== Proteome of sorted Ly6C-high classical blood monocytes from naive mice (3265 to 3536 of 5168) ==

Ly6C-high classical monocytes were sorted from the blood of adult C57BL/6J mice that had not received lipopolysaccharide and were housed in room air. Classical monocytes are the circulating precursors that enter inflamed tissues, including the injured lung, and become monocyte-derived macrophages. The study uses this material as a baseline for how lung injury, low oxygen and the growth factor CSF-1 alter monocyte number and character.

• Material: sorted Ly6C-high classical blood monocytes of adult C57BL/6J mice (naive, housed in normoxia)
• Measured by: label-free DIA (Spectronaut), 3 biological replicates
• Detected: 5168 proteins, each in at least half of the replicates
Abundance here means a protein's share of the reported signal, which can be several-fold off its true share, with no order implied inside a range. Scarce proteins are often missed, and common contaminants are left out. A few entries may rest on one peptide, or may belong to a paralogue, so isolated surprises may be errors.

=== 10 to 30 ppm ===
• Aak1
• Abcd2
• Abhd11
• Agpat1
• Alkbh5
• Amfr
• Apob
• Apobec1
• Arfgap1
• Arfgef1
• Arid2
• Arl11
• Arl6ip6
• Asrgl1
• Atad1
• Atf7ip2
• Atp11c
• Atp8a1
• Auh
• Bag3
• Baz2a
• Brat1
• Brd9
• Camk1
• Cand2
• Carm1
• Cbr4
• Ccdc86
• Ccz1
• Cd93
• Cdk12
• Cdk2ap1
• Cdk5
• Celsr3
• Cert1
• Chaf1b
• Chek2
• Cip2a
• Clasp1
• Clcn7
• Clec10a
• Clns1a
• Cnot8
• Cntrl
• Cog1
• Cog5
• Cops7b
• Cpne2
• Cpsf4
• Ctcf
• Ctnnd1
• Ctu2
• Cux1
• Daxx
• Ddx49
• Dennd1a
• Dennd4b
• Dffa
• Dhdh
• Dhx29
• Dhx36
• Dimt1
• Dlgap4
• Dnajc1
• Dock5
• Dok2
• Dtd2
• Eri1
• Exog
• F10
• Fahd2a
• Fam76a
• Fbxw11
• Fcgr2
• Fcgr3
• Fibp
• Flad1
• Fuom
• Gaa
• Gbp2
• Get4
• Gk
• Glul
• Gmpr2
• Gnat3
• Gp6
• Gpaa1
• Gtf2e1
• Haao
• Hacd3
• Hars2
• Hbs1l
• Hdhd2
• Hells
• Hopx
• Hpgd
• Hsdl2
• Hspa13
• Icam1
• Idua
• Il17ra
• Ilkap
• Imp4
• Ints10
• Ints2
• Itga5
• Kin
• Klc4
• Klf4
• Kxd1
• Kyat3
• Lancl1
• Lgalsl
• Lman2l
• Lmna
• Lpcat2
• Lpcat3
• Lrrc57
• Lrrc8c
• Maoa
• Map2k2
• Map2k6
• Mbd1
• Mbtd1
• Mcemp1
• Med21
• Mettl16
• Micos13
• Mif4gd
• Mlst8
• Mrfap1
• Mrpl16
• Mrpl27
• Mrpl28
• Mrps30
• Msl1
• Mtm1
• Mzt1
• Mzt2
• Naa20
• Nabp2
• Ncor2
• Nelfe
• Nfkb2
• Nfkbib
• Nip7
• Nit2
• Nkap
• Nlrp10
• Nop9
• Nosip
• Nr2c2
• Nufip2
• Oga
• Pals2
• Parn
• Patl1
• Pctp
• Pdcl3
• Pdia5
• Phka2
• Pi16
• Pik3r6
• Plcl2
• Pls1
• Pnpo
• Polr1f
• Ppfia3
• Ppil3
• Ppm1a
• Ppm1h
• Ppox
• Ppp5c
• Prpf39
• Ptges2
• Pum1
• Pum2
• Pus7
• Q80X32 UPF0461 protein C5orf24 homolog
• Q9D7E4 UPF0449 protein C19orf25 homolog
• Rab3gap1
• Rb1
• Rbm24/Rbm38
• Rbm28
• Rbm33
• Rbpms
• Retreg3
• Ric8a
• Rmdn3
• Rnf2
• Rnf31
• Rpia
• Rsrc2
• Rxrb
• Sar1a
• Scyl1
• Sh3glb2
• Shoc2
• Siae
• Slc39a11
• Slx9
• Smc6
• Smim20
• Snx4
• Sowahc
• Sp3
• Sphk2
• Spryd4
• Sqstm1
• Srbd1
• Srpk2
• Stard3
• Steap3
• Stk17b
• Stx3
• Surf1
• Sycp1
• Szrd1
• Taco1
• Taf10
• Taf4b
• Tamm41
• Tapbpl
• Tax1bp1
• Tbc1d1
• Tbc1d13
• Tdrd7
• Terf2
• Tex10
• Thumpd3
• Tiam1
• Tle5
• Tlr9
• Tmem30a
• Tnip1
• Tnrc6a
• Top3b
• Trabd
• Trappc12
• Trappc4
• Trim56
• Trmt1
• Trmt2a
• Trmt5
• Trmt6
• Trps1
• Tspo
• Tst
• Tstd3
• Ttc5
• Uba6
• Ube2g1
• Ube2j1
• Ube2o
• Ubqln4
• Ubr7
• Uchl3
• Unc93b1
• Utp4
• Utp6
• Vcan
• Vipas39
• Wdr33
• Wdr77
• Wiz
• Xpot
• Yipf3
• Ypel5
• Zc3hc1
• Zfand6
• Zfyve19
• Znf593